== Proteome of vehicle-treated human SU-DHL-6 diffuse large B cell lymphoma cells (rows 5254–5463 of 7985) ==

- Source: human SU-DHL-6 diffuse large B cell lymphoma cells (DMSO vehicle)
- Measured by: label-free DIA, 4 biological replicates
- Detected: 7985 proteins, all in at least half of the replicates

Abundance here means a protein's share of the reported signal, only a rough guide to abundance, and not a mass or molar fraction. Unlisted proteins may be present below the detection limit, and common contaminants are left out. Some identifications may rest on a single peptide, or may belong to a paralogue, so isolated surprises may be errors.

rank,symbol,name,abundance (ppm),seen_in
5254,PRMT9,Protein arginine N-methyltransferase 9,7.3,4/4
5255,ZNF592,Zinc finger protein 592,7.3,4/4
5256,AMD1,S-adenosylmethionine decarboxylase proenzyme,7.3,4/4
5257,MTERF4,"Transcription termination factor 4, mitochondrial",7.3,4/4
5258,MTA3,Metastasis-associated protein MTA3,7.3,4/4
5259,RGN,Regucalcin,7.3,4/4
5260,ZNF184,Zinc finger protein 184,7.3,4/4
5261,PTPRJ,Receptor-type tyrosine-protein phosphatase eta,7.3,4/4
5262,ZFP36L2,mRNA decay activator protein ZFP36L2,7.3,4/4
5263,CCNL1,Cyclin-L1,7.2,4/4
5264,TMEM65,Transmembrane protein 65,7.2,4/4
5265,SDHC,"Succinate dehydrogenase cytochrome b560 subunit, mitochondrial",7.2,4/4
5266,DPY19L3,Protein C-mannosyl-transferase DPY19L3,7.2,4/4
5267,RETREG2,Reticulophagy regulator 2,7.2,4/4
5268,GZF1,GDNF-inducible zinc finger protein 1,7.2,4/4
5269,JUNB,Transcription factor JunB,7.2,4/4
5270,OIP5,Protein Mis18-beta,7.2,4/4
5271,TCF12,Transcription factor 12,7.2,4/4
5272,RMND5A,E3 ubiquitin-protein transferase RMND5A,7.2,4/4
5273,POGLUT1,Protein O-glucosyltransferase 1,7.2,4/4
5274,WASHC3,WASH complex subunit 3,7.2,4/4
5275,EAPP,E2F-associated phosphoprotein,7.2,4/4
5276,PHLPP1,PH domain leucine-rich repeat-containing protein phosphatase 1,7.2,4/4
5277,STK3,Serine/threonine-protein kinase 3,7.2,4/4
5278,RNF130,E3 ubiquitin-protein ligase RNF130,7.2,4/4
5279,VCPIP1,Deubiquitinating protein VCPIP1,7.2,4/4
5280,AGAP1,"Arf-GAP with GTPase, ANK repeat and PH domain-containing protein 1",7.2,4/4
5281,HPS6,BLOC-2 complex member HPS6,7.2,4/4
5282,TMED8,Protein TMED8,7.2,4/4
5283,GPSM1,G-protein-signaling modulator 1,7.2,4/4
5284,TLR9,Toll-like receptor 9,7.2,4/4
5285,FOXJ3,Forkhead box protein J3,7.2,4/4
5286,RPS6KA5,Ribosomal protein S6 kinase alpha-5,7.2,4/4
5287,PRUNE2,Protein prune homolog 2,7.1,4/4
5288,PAK1,Serine/threonine-protein kinase PAK 1,7.1,4/4
5289,POT1,Protection of telomeres protein 1,7.1,4/4
5290,FGD3,"FYVE, RhoGEF and PH domain-containing protein 3",7.1,4/4
5291,MYO5C,Unconventional myosin-Vc,7.1,4/4
5292,LRR1,Leucine-rich repeat protein 1,7.1,4/4
5293,H6PD,GDH/6PGL endoplasmic bifunctional protein,7.1,4/4
5294,TMEM181,Transmembrane protein 181,7.1,4/4
5295,MRPL10,Large ribosomal subunit protein uL10m,7.1,4/4
5296,ATG2B,Autophagy-related protein 2 homolog B,7.1,4/4
5297,HPDL,4-hydroxyphenylpyruvate dioxygenase-like protein,7.1,4/4
5298,CEP85,Centrosomal protein of 85 kDa,7.1,4/4
5299,ATP6V1F,V-type proton ATPase subunit F,7.1,4/4
5300,CASK,Peripheral plasma membrane protein CASK,7.1,4/4
5301,GEN1,Flap endonuclease GEN homolog 1,7.1,4/4
5302,ZFYVE27,Protrudin,7.1,4/4
5303,SLC7A6,Y+L amino acid transporter 2,7,4/4
5304,GDE1,Glycerophosphodiester phosphodiesterase 1,7,4/4
5305,SIRT1,NAD-dependent protein deacetylase sirtuin-1,7,4/4
5306,ZNF324,Zinc finger protein 324A,7,4/4
5307,HEXA,Beta-hexosaminidase subunit alpha,7,4/4
5308,MIER1,Mesoderm induction early response protein 1,7,4/4
5309,COX6A1,"Cytochrome c oxidase subunit 6A1, mitochondrial",7,4/4
5310,EMC6,ER membrane protein complex subunit 6,7,4/4
5311,COG3,Conserved oligomeric Golgi complex subunit 3,7,4/4
5312,RAB29,Ras-related protein Rab-7L1,7,4/4
5313,RIGI,Antiviral innate immune response receptor RIG-I,7,4/4
5314,PCTP,Phosphatidylcholine transfer protein,7,4/4
5315,SMG8,Nonsense-mediated mRNA decay factor SMG8,7,4/4
5316,IBTK,Inhibitor of Bruton tyrosine kinase,7,4/4
5317,WDR62,WD repeat-containing protein 62,7,4/4
5318,SIVA1,Apoptosis regulatory protein Siva,7,4/4
5319,DHTKD1,2-oxoadipate dehydrogenase complex component E1,7,4/4
5320,ATP6V1G2,V-type proton ATPase subunit G 2,6.9,4/4
5321,EIF2AK3,Eukaryotic translation initiation factor 2-alpha kinase 3,6.9,4/4
5322,PI4K2B,Phosphatidylinositol 4-kinase type 2-beta,6.9,4/4
5323,CENPS,Centromere protein S,6.9,4/4
5324,CDC37L1,Hsp90 co-chaperone Cdc37-like 1,6.9,4/4
5325,AP1S2,AP-1 complex subunit sigma-2,6.9,4/4
5326,PCDHGA11,Protocadherin gamma-A11,6.9,3/4
5327,APOBR,Apolipoprotein B receptor,6.9,4/4
5328,NSD3,Histone-lysine N-methyltransferase NSD3,6.9,4/4
5329,TASOR2,Protein TASOR 2,6.9,4/4
5330,LENG1,Leukocyte receptor cluster member 1,6.9,4/4
5331,LACTB,"Serine beta-lactamase-like protein LACTB, mitochondrial",6.9,4/4
5332,PIK3R2,Phosphatidylinositol 3-kinase regulatory subunit beta,6.9,4/4
5333,MAP3K20,Mitogen-activated protein kinase kinase kinase 20,6.9,4/4
5334,CROCC,Rootletin,6.9,4/4
5335,ALKBH3,Alpha-ketoglutarate-dependent dioxygenase alkB homolog 3,6.9,4/4
5336,RNF185,E3 ubiquitin-protein ligase RNF185,6.9,4/4
5337,SETMAR,Histone-lysine N-methyltransferase SETMAR,6.9,4/4
5338,ISCA2,"Iron-sulfur cluster assembly 2 homolog, mitochondrial",6.9,4/4
5339,TARBP1,tRNA (guanosine(18)-2'-O)-methyltransferase TARBP1,6.9,4/4
5340,GON7,EKC/KEOPS complex subunit GON7,6.9,4/4
5341,ATG12,Ubiquitin-like protein ATG12,6.9,4/4
5342,VMP1,Vacuole membrane protein 1,6.9,4/4
5343,GTPBP2,GTP-binding protein 2,6.9,4/4
5344,PARP4,Protein mono-ADP-ribosyltransferase PARP4,6.9,4/4
5345,YBEY,Endoribonuclease YbeY,6.8,4/4
5346,MRPS18C,Small ribosomal subunit protein bS18m,6.8,4/4
5347,DNTTIP1,Deoxynucleotidyltransferase terminal-interacting protein 1,6.8,4/4
5348,STK25,Serine/threonine-protein kinase 25,6.8,4/4
5349,POLR3F,DNA-directed RNA polymerase III subunit RPC6,6.8,4/4
5350,UBR1,E3 ubiquitin-protein ligase UBR1,6.8,4/4
5351,NFX1,Transcriptional repressor NF-X1,6.8,4/4
5352,HUS1,Checkpoint protein HUS1,6.8,4/4
5353,INPP5K,Inositol polyphosphate 5-phosphatase K,6.8,4/4
5354,VPS13D,Intermembrane lipid transfer protein VPS13D,6.8,4/4
5355,FKBP4,Peptidyl-prolyl cis-trans isomerase FKBP4,6.8,4/4
5356,POLG,DNA polymerase subunit gamma-1,6.8,4/4
5357,PDCD7,Programmed cell death protein 7,6.8,4/4
5358,CENPK,Centromere protein K,6.8,4/4
5359,PTK2,Focal adhesion kinase 1,6.8,4/4
5360,SNRNP48,U11/U12 small nuclear ribonucleoprotein 48 kDa protein,6.8,4/4
5361,ATP7A,Copper-transporting ATPase 1,6.8,4/4
5362,PFDN6,Prefoldin subunit 6,6.8,4/4
5363,RBFA,"Putative ribosome-binding factor A, mitochondrial",6.8,4/4
5364,NT5C,"5'(3')-deoxyribonucleotidase, cytosolic type",6.8,4/4
5365,HPS1,BLOC-3 complex member HPS1,6.8,4/4
5366,MTIF3,"Translation initiation factor IF-3, mitochondrial",6.8,4/4
5367,KANSL2,KAT8 regulatory NSL complex subunit 2,6.8,4/4
5368,ARFIP2,Arfaptin-2,6.8,4/4
5369,ADNP2,Activity-dependent neuroprotector homeobox protein 2,6.8,4/4
5370,ERI3,ERI1 exoribonuclease 3,6.8,4/4
5371,HESX1,Homeobox expressed in ES cells 1,6.8,4/4
5372,POGLUT2,Protein O-glucosyltransferase 2,6.8,4/4
5373,RNASEH1,Ribonuclease H1,6.8,4/4
5374,COQ8A,"Atypical kinase COQ8A, mitochondrial",6.7,4/4
5375,ATP8B2,Phospholipid-transporting ATPase ID,6.7,4/4
5376,SIRT3,"NAD-dependent protein deacetylase sirtuin-3, mitochondrial",6.7,4/4
5377,ODR4,Protein odr-4 homolog,6.7,4/4
5378,POLR3K,DNA-directed RNA polymerase III subunit RPC10,6.7,4/4
5379,CDC16,Cell division cycle protein 16 homolog,6.7,4/4
5380,TBC1D23,TBC1 domain family member 23,6.7,4/4
5381,ITGA6,Integrin alpha-6,6.7,4/4
5382,KIF13B,Kinesin-like protein KIF13B,6.7,4/4
5383,CEP152,Centrosomal protein of 152 kDa,6.7,4/4
5384,ATPAF2,ATP synthase mitochondrial F1 complex assembly factor 2,6.7,4/4
5385,CDC7,Cell division cycle 7-related protein kinase,6.7,4/4
5386,NAGPA,N-acetylglucosamine-1-phosphodiester alpha-N-acetylglucosaminidase,6.7,4/4
5387,FIRRM,FIGNL1-interacting regulator of recombination and mitosis,6.7,4/4
5388,GNA15,Guanine nucleotide-binding protein subunit alpha-15,6.7,4/4
5389,MAF1,Repressor of RNA polymerase III transcription MAF1 homolog,6.7,4/4
5390,MCM10,Protein MCM10 homolog,6.7,4/4
5391,OR4K3,Olfactory receptor 4K3,6.7,4/4
5392,TTC39C,Tetratricopeptide repeat protein 39C,6.7,4/4
5393,CELSR2,Cadherin EGF LAG seven-pass G-type receptor 2,6.7,4/4
5394,FLCN,Folliculin,6.7,4/4
5395,CRAT,Carnitine O-acetyltransferase,6.7,4/4
5396,MORC2,ATPase MORC2,6.7,4/4
5397,CEP44,Centrosomal protein of 44 kDa,6.7,4/4
5398,CST7,Cystatin-F,6.6,4/4
5399,RASSF5,Ras association domain-containing protein 5,6.6,4/4
5400,PRELID3B,PRELI domain containing protein 3B,6.6,4/4
5401,SLC25A14,Brain mitochondrial carrier protein 1,6.6,4/4
5402,DHRS11,Dehydrogenase/reductase SDR family member 11,6.6,4/4
5403,WDR59,GATOR2 complex protein WDR59,6.6,4/4
5404,RIPOR1,Rho family-interacting cell polarization regulator 1,6.6,4/4
5405,DCAF11,DDB1- and CUL4-associated factor 11,6.6,4/4
5406,GIMAP2,GTPase IMAP family member 2,6.6,4/4
5407,RPUSD4,"Pseudouridylate synthase RPUSD4, mitochondrial",6.6,4/4
5408,TTYH2,Protein tweety homolog 2,6.6,4/4
5409,C2CD2L,Phospholipid transfer protein C2CD2L,6.6,4/4
5410,ALG11,"GDP-Man:Man(3)GlcNAc(2)-PP-Dol alpha-1,2-mannosyltransferase",6.6,4/4
5411,FBXO7,F-box only protein 7,6.6,4/4
5412,PPP2R2D,Serine/threonine-protein phosphatase 2A 55 kDa regulatory subunit B delta isoform,6.6,4/4
5413,KPNA7,Importin subunit alpha-8,6.6,3/4
5414,NEURL4,Neuralized-like protein 4,6.6,4/4
5415,TOP3B,DNA topoisomerase 3-beta-1,6.6,4/4
5416,NHEJ1,Non-homologous end-joining factor 1,6.5,4/4
5417,PRKCA,Protein kinase C alpha type,6.5,4/4
5418,TNRC6A,Trinucleotide repeat-containing gene 6A protein,6.5,4/4
5419,BRCA2,Breast cancer type 2 susceptibility protein,6.5,4/4
5420,GTF2A1,Transcription initiation factor IIA subunit 1,6.5,4/4
5421,MICAL2,[F-actin]-monooxygenase MICAL2,6.5,2/4
5422,BCS1L,Mitochondrial chaperone BCS1,6.5,4/4
5423,KCNJ2,Inward rectifier potassium channel 2,6.5,4/4
5424,HERC2,E3 ubiquitin-protein ligase HERC2,6.5,4/4
5425,FASTK,Fas-activated serine/threonine kinase,6.5,4/4
5426,ACBD5,Acyl-CoA-binding domain-containing protein 5,6.5,4/4
5427,VPS26B,Vacuolar protein sorting-associated protein 26B,6.5,4/4
5428,PAN2,PAN2-PAN3 deadenylation complex catalytic subunit PAN2,6.5,4/4
5429,EXOC6B,Exocyst complex component 6B,6.5,4/4
5430,TXNDC15,Thioredoxin domain-containing protein 15,6.5,4/4
5431,CEMIP2,Cell surface hyaluronidase CEMIP2,6.5,4/4
5432,ESCO2,N-acetyltransferase ESCO2,6.5,4/4
5433,ZNF639,Zinc finger protein 639,6.5,4/4
5434,NMNAT1,Nicotinamide/nicotinic acid mononucleotide adenylyltransferase 1,6.5,4/4
5435,GALNS,N-acetylgalactosamine-6-sulfatase,6.5,4/4
5436,ZNHIT3,Zinc finger HIT domain-containing protein 3,6.5,4/4
5437,SRC,Proto-oncogene tyrosine-protein kinase Src,6.5,4/4
5438,MYO1C,Unconventional myosin-Ic,6.5,4/4
5439,MANEA,"Glycoprotein endo-alpha-1,2-mannosidase",6.5,4/4
5440,MED13,Mediator of RNA polymerase II transcription subunit 13,6.5,4/4
5441,MTCL1,Microtubule cross-linking factor 1,6.5,4/4
5442,PITPNM1,Membrane-associated phosphatidylinositol transfer protein 1,6.5,4/4
5443,CCNH,Cyclin-H,6.4,4/4
5444,CTDNEP1,CTD nuclear envelope phosphatase 1,6.4,4/4
5445,PRMT6,Protein arginine N-methyltransferase 6,6.4,4/4
5446,PARL,"Presenilin-associated rhomboid-like protein, mitochondrial",6.4,4/4
5447,PNPLA6,Patatin-like phospholipase domain-containing protein 6,6.4,4/4
5448,PIK3CG,"Phosphatidylinositol 4,5-bisphosphate 3-kinase catalytic subunit gamma isoform",6.4,4/4
5449,PTGR3,Prostaglandin reductase 3,6.4,4/4
5450,DNAJC16,DnaJ homolog subfamily C member 16,6.4,4/4
5451,MSMO1,Methylsterol monooxygenase 1,6.4,4/4
5452,PUS10,tRNA pseudouridine synthase Pus10,6.4,4/4
5453,ENDOG,"Endonuclease G, mitochondrial",6.4,4/4
5454,TJAP1,Tight junction-associated protein 1,6.4,4/4
5455,HIRA,Protein HIRA,6.4,4/4
5456,Q6ZSR9,Uncharacterized protein FLJ45252,6.4,4/4
5457,ACVR1B,Activin receptor type-1B,6.4,4/4
5458,PAPSS2,Bifunctional 3'-phosphoadenosine 5'-phosphosulfate synthase 2,6.4,3/4
5459,IFNAR1,Interferon alpha/beta receptor 1,6.4,4/4
5460,EVI5L,EVI5-like protein,6.4,4/4
5461,PHKG2,"Phosphorylase b kinase gamma catalytic chain, liver/testis isoform",6.4,4/4
5462,TRAK2,Trafficking kinesin-binding protein 2,6.4,4/4
5463,CHCHD7,Coiled-coil-helix-coiled-coil-helix domain-containing protein 7,6.4,4/4